**Inactive phospholipase D5 (PLD5), Mus musculus**

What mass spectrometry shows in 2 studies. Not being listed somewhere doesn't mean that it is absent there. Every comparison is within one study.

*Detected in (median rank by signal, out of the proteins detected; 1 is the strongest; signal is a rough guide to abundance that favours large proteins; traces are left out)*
striatum — no. 3400 of 7800 (1 study)

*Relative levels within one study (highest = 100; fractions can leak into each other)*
cerebellum 100, septum 54

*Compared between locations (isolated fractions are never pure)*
Mus musculus | cerebellum vs frontal cortex | quantified only in Cerebellum (n=8)